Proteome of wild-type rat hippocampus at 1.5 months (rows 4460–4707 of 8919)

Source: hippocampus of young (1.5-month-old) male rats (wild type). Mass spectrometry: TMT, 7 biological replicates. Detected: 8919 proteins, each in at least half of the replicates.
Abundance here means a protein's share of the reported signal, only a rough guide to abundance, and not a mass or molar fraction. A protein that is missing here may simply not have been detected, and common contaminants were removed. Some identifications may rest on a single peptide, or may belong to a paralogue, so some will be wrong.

| gene | protein id | name | abundance (ppm) |
| --- | --- | --- | --- |
| Coq6 | Q68FU7 | Ubiquinone biosynthesis monooxygenase COQ6, mitochondrial | 24 |
| Cstf2t | M0R6B9 |  | 24 |
| Bin2 | Q68FR2 | Bridging integrator 2 | 24 |
| Pex16 | A0A0G2JWT6 | Peroxisomal membrane protein PEX16 | 24 |
| Thoc5 | Q68FX7 | THO complex subunit 5 homolog | 24 |
| Tbc1d22a | D3Z994 | TBC1 domain family, member 22a | 24 |
| Rbm45 | G3V9K8 | RNA-binding protein 45 | 24 |
| Tor1a | Q68G38 | Torsin-1A | 24 |
| Gc | Q68FY4 |  | 24 |
| Gigyf1 | D3ZQJ3 | GRB10 interacting GYF protein 1 | 24 |
| Mfsd6 | A0A0G2JW92 | Major facilitator superfamily domain-containing protein 6 | 24 |
| Dohh | Q5PPJ4 | Deoxyhypusine hydroxylase | 24 |
| Mtus2 | A0A0G2K4U7 |  | 24 |
| Cep97 | D4AC95 | Centrosomal protein of 97 kDa | 23 |
| Os9 | Q5RKH6 | Protein OS-9 | 23 |
| Rln3 | Q8BFS3 | Relaxin-3 | 23 |
| Osbpl11 | B5DF74 |  | 23 |
| Ubqln3 | B1WBT8 | Ubiquilin-3 | 23 |
| Ipo11 | M0R8E8 |  | 23 |
| Coa6 | A0A0G2JUM8 |  | 23 |
| Cpsf2 | D3Z9E6 | Cleavage and polyadenylation specificity factor subunit 2 | 23 |
| Rprd1b | B5DEK0 | Regulation of nuclear pre-mRNA domain-containing protein | 23 |
| Ntpcr | D4A478 | Nucleoside-triphosphatase, cancer-related | 23 |
| Cox19 | D3ZIS5 | Cytochrome c oxidase assembly protein COX19 | 23 |
| Sugp1 | Q68FU8 | SURP and G-patch domain-containing protein 1 | 23 |
| Zfp330 | D3ZSN4 | Zinc finger protein 330 | 23 |
| Arap1 | F1LM60 | Arf-GAP with Rho-GAP domain, ANK repeat and PH domain-containing protein 1 | 23 |
| Kti12 | Q5I0L7 | Protein KTI12 homolog | 23 |
| Ctsz | Q9R1T3 | Cathepsin Z | 23 |
| Sdf4 | A0A0G2JSR9 | 45 kDa calcium-binding protein | 23 |
| Ccdc90b | Q4V897 | Coiled-coil domain-containing protein 90B, mitochondrial | 23 |
| Ccdc50 | Q810U0 | Coiled-coil domain-containing protein 50 | 23 |
| Dnph1 | O35820 | 5-hydroxymethyl-dUMP N-hydrolase | 23 |
| Atp11c | D3ZFC5 | Phospholipid-transporting ATPase | 23 |
| Micall1 | D3ZQL6 | MICAL-like protein 1 | 23 |
| Coq3 | Q63159 | Ubiquinone biosynthesis O-methyltransferase, mitochondrial | 23 |
| Myl6bl1 | D3ZHA7 | Myosin light chain 6B like 1 | 23 |
| Tbk1 | D4A7D3 | Serine/threonine-protein kinase TBK1 | 23 |
| Shfl | A0A140TAE2 | Shiftless antiviral inhibitor of ribosomal frameshifting | 23 |
| Atp6ap1 | Q6IRF8 |  | 23 |
| Scrn2 | Q6AYR8 | Secernin-2 | 23 |
| Fbxl18 | D3ZU50 | F-box and leucine-rich repeat protein 18 | 23 |
| Cdc37l1 | A0A0G2JYM6 | Hsp90 co-chaperone Cdc37-like 1 | 23 |
| Coq7 | Q63619 | NADPH-dependent 3-demethoxyubiquinone 3-hydroxylase, mitochondrial | 23 |
| Snrpf | D4AAT4 | Small nuclear ribonucleoprotein F | 23 |
| Myo9a | Q9Z1N3 | Unconventional myosin-IXa | 23 |
| Pin4 | M0RCP9 | Peptidyl-prolyl cis-trans isomerase | 23 |
| Pld2 | F1LPQ4 | Phospholipase | 23 |
| Ccdc92 | D3ZBX9 | Coiled-coil domain containing 92 | 23 |
| F8a1 | M0RDU0 | 40-kDa huntingtin-associated protein | 23 |
| Ubash3b | F1LV21 |  | 23 |
| Stag1 | A0A0G2K9G6 | Cohesin subunit SA | 23 |
| Gpam | P97564 | Glycerol-3-phosphate acyltransferase 1, mitochondrial | 23 |
| Mrpl13 | Q5XFW4 | Mitochondrial ribosomal protein L13 | 23 |
| Cilp2 | D3ZE05 | Cartilage intermediate layer protein 2 | 23 |
| Prickle1 | G3V8Z4 | Prickle planar cell polarity protein 1 | 23 |
| Lztr1 | B5DFI4 |  | 23 |
| Tmem94 | F1LUG5 | Transmembrane protein 94 | 23 |
| Rbm6 | D4ACW0 | RNA binding motif protein 6 | 23 |
| Golga1 | D4A6K4 | Golgin subfamily A member 1 | 23 |
| Nup88 | O08658 | Nuclear pore complex protein Nup88 | 23 |
| Nup58 | P70581 | Nucleoporin p58/p45 | 23 |
| Snx19 | D3ZXB9 | Sorting nexin 19 | 23 |
| Use1 | F1LQ22 | Vesicle transport protein USE1 | 23 |
| Adnp | Q9JKL8 | Activity-dependent neuroprotector homeobox protein | 23 |
| Custos | Q5I034 | Protein CUSTOS | 23 |
| Exd2 | B2GUW4 | Exonuclease 3'-5' domain-containing protein 2 | 23 |
| Lgals5 | P47967 | Galectin-5 | 23 |
| Smad4 | O70437 | Mothers against decapentaplegic homolog 4 | 23 |
| Myrip | Q7TNY7 | Rab effector MyRIP | 23 |
| Osbpl9 | F1LRE5 | Oxysterol-binding protein | 23 |
| Cdh9 | D3ZFQ5 | Cadherin 9 | 23 |
| Arih2 | D3ZJB8 | E3 ubiquitin-protein ligase ARIH2 | 23 |
| Fat4 | D3ZEH1 | FAT atypical cadherin 4 | 23 |
| Zc3h11a | Q0ZFS5 | Uncharacterized protein | 23 |
| Anapc2 | B2RYJ1 | Anaphase-promoting complex subunit 2 | 23 |
| Lzts1 | Q8CFC9 | Leucine zipper putative tumor suppressor 1 | 23 |
| Ergic3 | D3ZU83 | Endoplasmic reticulum-Golgi intermediate compartment protein | 23 |
| Elapor2 | F1M4B6 | Endosome-lysosome associated apoptosis and autophagy regulator family member 2 | 23 |
| Ncoa1 | A0A0G2JZG4 | Nuclear receptor coactivator | 22 |
| Ube3c | D3ZHB7 | Ubiquitin-protein ligase E3C | 22 |
| Clmp | Q8K1G0 | CXADR-like membrane protein | 22 |
| C10h17orf75 | D3ZEJ9 | Similar to human chromosome 17 open reading frame 75 | 22 |
| Cr1l | Q63135 | Complement component receptor 1-like protein | 22 |
| Soga1 | A0A0G2KA88 |  | 22 |
| Slc6a6 | P31643 | Sodium- and chloride-dependent taurine transporter | 22 |
| Myl9 | B0BMS8 | Myosin light chain 9 | 22 |
| Rint1 | D4A4T6 | RAD50-interacting protein 1 | 22 |
| Olfm2 | Q568Y7 | Noelin-2 | 22 |
| Pdcl | Q63737 | Phosducin-like protein | 22 |
| Top3b | D4A9Z2 | DNA topoisomerase | 22 |
| Ash2l | D3ZTV7 | ASH2 like histone lysine methyltransferase complex subunit | 22 |
| Gsdmd | A0A096MJ11 | Gasdermin D | 22 |
| Zfand1 | D3ZQI4 | AN1-type zinc finger protein 1 | 22 |
| Zbtb20 | D4A1U1 | Zinc finger and BTB domain containing 20 | 22 |
| Armc9 | A1A5P5 | LisH domain-containing protein ARMC9 | 22 |
| Mrpl30 | P0C2C1 | Large ribosomal subunit protein uL30m | 22 |
| Ppp1r11 | Q6MFY6 | E3 ubiquitin-protein ligase PPP1R11 | 22 |
| Zfyve21 | A0A0G2K9E1 | Zinc finger FYVE-type containing 21 | 22 |
| Cwf19l1 | D3Z863 | CWF19-like protein 1 | 22 |
| Nup153 | G3V662 | Nuclear pore complex protein Nup153 | 22 |
| Dut | P70583 | Deoxyuridine 5'-triphosphate nucleotidohydrolase | 22 |
| Cep41 | A0A096MJP4 |  | 22 |
| Usp25 | D4ACD3 | Ubiquitin carboxyl-terminal hydrolase 25 | 22 |
| Pmvk | Q5RK24 | Phosphomevalonate kinase | 22 |
| Cep290 | A0A0G2K929 | Centrosomal protein 290 | 22 |
| Triap1 | D3ZY71 | TP53 regulated inhibitor of apoptosis 1 | 22 |
| Nr3c1 | P06536 | Glucocorticoid receptor | 22 |
| Slit2 | F1MA79 | Slit guidance ligand 2 | 22 |
| Lpin1 | A0A0G2JW03 |  | 22 |
| Tubal3 | F1LUM5 | Tubulin alpha chain | 22 |
| Plppr2 | F1LR33 | Phospholipid phosphatase related 2 | 22 |
| Bnip3 | Q9ET45 | BCL2 interacting protein 3 | 22 |
| Slc38a1 | Q9JM15 | Sodium-coupled neutral amino acid symporter 1 | 22 |
| Zbtb18 | G3V6J7 | Zinc finger and BTB domain containing 18 | 22 |
| Tmod3 | Q6AXW2 |  | 22 |
| Aatk | D4ABZ3 | non-specific serine/threonine protein kinase | 22 |
| Abcc4 | F1M3J4 | ATP-binding cassette subfamily C member 4 | 22 |
| Mocs3 | D4A8L5 | Adenylyltransferase and sulfurtransferase MOCS3 | 22 |
| Gab2 | Q9EQH1 | GRB2-associated-binding protein 2 | 22 |
| Pelp1 | A0A0G2JSQ9 | Proline-, glutamic acid- and leucine-rich protein 1 | 22 |
| Bcl7a | A0A0G2K1R2 | B-cell CLL/lymphoma 7 protein family member A | 22 |
| Endog | Q3V5X8 |  | 22 |
| Hdhd3 | B2RYT7 |  | 22 |
| Pds5a | A4L9P7 | Sister chromatid cohesion protein PDS5 homolog A | 22 |
| Impdh1 | D3ZLZ7 | Inosine-5'-monophosphate dehydrogenase 1 | 22 |
| Mast4 | M0R3L1 | non-specific serine/threonine protein kinase | 22 |
| Phyh | P57093 | Phytanoyl-CoA dioxygenase, peroxisomal | 22 |
| Mob2 | D3ZLX3 | MOB kinase activator 2 | 22 |
| Atg4b | A0A0G2QC33 | Cysteine protease ATG4B | 22 |
| Ptp4a2 | Q6P9X4 | Protein tyrosine phosphatase type IVA 2 | 22 |
| Sorcs3 | D4A2I9 | VPS10 domain-containing receptor SorCS3 | 22 |
| Smim15 | D4A573 | Small integral membrane protein 15 | 22 |
| Nup160 | D3ZBL6 | Nucleoporin 160 | 22 |
| Bloc1s2 | Q32WR5 | Biogenesis of lysosome-related organelles complex-1 subunit 2 | 22 |
| Smg9 | Q5PQS6 | Nonsense-mediated mRNA decay factor SMG9 | 22 |
| Cds1 | O35052 | Phosphatidate cytidylyltransferase 1 | 22 |
| Cnot9 | Q5PQL2 | CCR4-NOT transcription complex subunit 9 | 22 |
| Pnck | O70150 | Calcium/calmodulin-dependent protein kinase type 1B | 22 |
| Cog1 | F1LND1 |  | 22 |
| Cand2 | D4AAI5 | Cullin-associated and neddylation-dissociated 2 (putative) | 22 |
| Rab29 | Q66HQ8 | Ras-related protein Rab | 22 |
| Pi4kb | O08561 | Phosphatidylinositol 4-kinase beta | 22 |
| Cwc15 | Q5BJP2 | Spliceosome-associated protein CWC15 homolog | 22 |
| Igdcc4 | F7EL93 | Immunoglobulin superfamily DCC subclass member 4 | 22 |
| Slc13a5 | Q8CJ44 | Na(+)/citrate cotransporter | 22 |
| Tk2 | D3ZGQ2 | Thymidine kinase 2, mitochondrial | 22 |
| Dcaf1 | A0A0G2KAM8 | DDB1 and CUL4 associated factor 1 | 22 |
| Ascc3 | A0A0A0MY43 |  | 22 |
| Dennd5b | M0R5A9 | DENN domain containing 5B | 22 |
| LOC680432 | D3ZZM8 |  | 22 |
| Nanp | Q5M969 | N-acylneuraminate-9-phosphatase | 22 |
| Slc12a4 | Q63632 | Solute carrier family 12 member 4 | 22 |
| Arhgef10 | M0R3X3 | Rho guanine nucleotide exchange factor 10 | 22 |
| Zfand2b | Q4KLG9 | AN1-type zinc finger protein 2B | 22 |
| Stard10 | A0A0G2KB11 | START domain-containing protein 10 | 22 |
| Aasdhppt | B2RYJ4 | L-aminoadipate-semialdehyde dehydrogenase-phosphopantetheinyl transferase | 22 |
| Tomm40l | A4F267 | Mitochondrial import receptor subunit TOM40B | 22 |
| Cd48 | P10252 | CD48 antigen | 22 |
| Hspb8 | Q9EPX0 | Heat shock protein beta-8 | 22 |
| Ppm1k | A6K136 | Protein phosphatase Mn(2+)-dependent 1K | 22 |
| Brcc3 | B2RYM5 | Lys-63-specific deubiquitinase BRCC36 | 22 |
| Hddc2 | D3ZKT8 | 5'-deoxynucleotidase HDDC2 | 22 |
| Hdac5 | F1LM64 | Histone deacetylase | 22 |
| Rps12 | Q6PDW1 | 40S ribosomal protein S12 | 22 |
| Lig3 | A0A096MKE9 | DNA ligase | 22 |
| Zfp483 | Q99PJ8 |  | 22 |
| Crebbp | F1M9G7 | histone acetyltransferase | 21 |
| Atp4b | P18598 | Potassium-transporting ATPase subunit beta | 21 |
| Unc5c | A0A0G2JTK0 | Netrin receptor UNC5 | 21 |
| Nol3 | Q62881 | Nucleolar protein 3 | 21 |
| Cnot2 | A0A0G2K717 | CCR4-NOT transcription complex, subunit 2 | 21 |
| Depdc5 | A0A0G2K6M8 | DEP domain containing 5, GATOR1 subcomplex subunit | 21 |
| Atp5mc3 | Q71S46 | ATP synthase F(0) complex subunit C3, mitochondrial | 21 |
| Minpp1 | G3V7H2 | Multiple inositol polyphosphate phosphatase 1 | 21 |
| Htra1 | Q9QZK5 | Serine protease HTRA1 | 21 |
| Gfra2 | O35977 | GDNF family receptor alpha-2 | 21 |
| Kdm1a | A0A0G2K736 |  | 21 |
| Ears2 | M0RAI4 | Nondiscriminating glutamyl-tRNA synthetase EARS2, mitochondrial | 21 |
| Mt3 | P37361 | Metallothionein-3 | 21 |
| Jam2 | F1M065 |  | 21 |
| Tab1 | A0A0U1RRU5 | TGF-beta activated kinase 1/MAP3K7 binding protein 1 | 21 |
| Ano8 | A0A0G2K5K1 | Anoctamin | 21 |
| Gosr1 | Q62931 | Golgi SNAP receptor complex member 1 | 21 |
| Igsf11 | Q5U2P2 | Immunoglobulin superfamily member 11 | 21 |
| Megf9 | D4A3L3 | Multiple epidermal growth factor-like domains protein 9 | 21 |
| Arl2bp | Q4V8C5 | ADP-ribosylation factor-like protein 2-binding protein | 21 |
| G4 | Q6MG51 | Uncharacterized protein C6orf47 homolog | 21 |
| Fbll1 | D3ZVA5 | Fibrillarin-like 1 | 21 |
| Rnf34 | Q6AYH3 | E3 ubiquitin-protein ligase RNF34 | 21 |
| Elmod2 | D3ZNV6 | ELMO domain containing 2 | 21 |
| Csrp2 | Q62908 | Cysteine and glycine-rich protein 2 | 21 |
| Cstf2 | A0A0G2JWP1 | Cleavage stimulation factor subunit 2 | 21 |
| Slc1a1 | P51907 | Excitatory amino acid transporter 3 | 21 |
| Lamp2 | P17046 | Lysosome-associated membrane glycoprotein 2 | 21 |
| Gatc | D3ZY68 | Glutamyl-tRNA(Gln) amidotransferase subunit C, mitochondrial | 21 |
| Bag4 | F1M3K6 |  | 21 |
| Vangl2 | P84889 | Vang-like protein 2 | 21 |
| Ipo13 | Q496Z3 | Importin-13 | 21 |
| Srpk1 | E9PTN4 |  | 21 |
| Lpp | Q5XI07 | Lipoma-preferred partner homolog | 21 |
| Upf3b | D3ZBE8 | UPF3B, regulator of nonsense mediated mRNA decay | 21 |
| Plscr3 | Q6QBQ4 | Phospholipid scramblase 3 | 21 |
| Spock1 | F1M6V6 | Sparc/osteonectin, cwcv and kazal like domains proteoglycan 1 | 21 |
| Disp2 | D3ZBZ6 | Protein dispatched homolog 2 | 21 |
| Nat10 | G3V752 | RNA cytidine acetyltransferase | 21 |
| Gabra4 | P28471 | Gamma-aminobutyric acid receptor subunit alpha-4 | 21 |
| Sypl1 | A0A0G2KA82 |  | 21 |
| Rimoc1 | A0A0G2JVL5 | RAB7A interacting MON1-CCZ1 complex subunit 1 | 21 |
| Ghitm | Q5XIA8 | Growth hormone-inducible transmembrane protein | 21 |
| Mtr | G3V8A4 | Methionine synthase | 21 |
| Spag7 | D3ZCG4 | Sperm-associated antigen 7 | 21 |
| Sorbs3 | Q5XIL4 |  | 21 |
| Pip5k1b | Q5CZZ9 | Phosphatidylinositol 4-phosphate 5-kinase type-1 beta | 21 |
| Tmem106b | Q6AYA5 | Transmembrane protein 106B | 21 |
| Nubp2 | Q68FS1 | Cytosolic Fe-S cluster assembly factor NUBP2 | 21 |
| Lamtor3 | Q5U204 | Ragulator complex protein LAMTOR3 | 21 |
| Lias | Q5XIH4 | Lipoyl synthase, mitochondrial | 21 |
| Eif4enif1 | D4ACF1 | Eukaryotic translation initiation factor 4E nuclear import factor 1 | 21 |
| Hp | P06866 | Haptoglobin | 21 |
| Prmt3 | A0A0G2JW52 | type I protein arginine methyltransferase | 21 |
| Nacc1 | O35260 | Nucleus accumbens-associated protein 1 | 21 |
| Mrpl24 | Q66H47 | Large ribosomal subunit protein uL24m | 21 |
| Mrps18b | F6Q5K7 | Small ribosomal subunit protein mS40 | 21 |
| Pofut1 | Q6EV70 | GDP-fucose protein O-fucosyltransferase 1 | 21 |
| Papola | D3ZK96 | Poly(A) polymerase | 21 |
| Mrpl40 | P83565 | Large ribosomal subunit protein mL40 | 21 |
| Crocc | F1M6Q2 |  | 21 |
| Fam107a | F1M8H7 |  | 21 |
| Zc3h4 | D3ZVW3 | Zinc finger CCCH-type containing 4 | 21 |
| Cdc40 | A0A0G2K0C5 |  | 20 |
| Jmy | M0R8J3 | Junction mediating and regulatory protein, p53 cofactor | 20 |
| Trpm3 | F1LN45 | Transient receptor potential cation channel, subfamily M, member 3 | 20 |
| Arid1b | F1LNP1 | AT-rich interaction domain 1B | 20 |
| Dcaf6 | D4A8L4 | DDB1- and CUL4-associated factor 6 | 20 |
| Sept4 | A0A096MIX9 |  | 20 |
| Derl1 | F7FNS3 |  | 20 |
| Commd4 | A0A0G2K6N9 | COMM domain containing 4 | 20 |
| Mospd2 | D4A4X7 | Motile sperm domain containing 2 | 20 |
| Ctu2 | Q3B7U4 | Cytoplasmic tRNA 2-thiolation protein 2 | 20 |
| Abcc8 | Q09429 | ATP-binding cassette sub-family C member 8 | 20 |
| Rabac1 | O35394 | Prenylated Rab acceptor protein 1 | 20 |
| Parva | G3V818 |  | 20 |
| Fkbp9 | Q66H94 | Peptidyl-prolyl cis-trans isomerase FKBP9 | 20 |
| Cntn3 | Q62682 | Contactin-3 | 20 |
| Letmd1 | B0K026 | LETM1 domain containing 1 | 20 |
| Sipa1l2 | Q5JCS6 | Signal-induced proliferation-associated 1-like protein 2 | 20 |
| Dop1a | D4A0Y2 | DOP1 leucine zipper like protein A | 20 |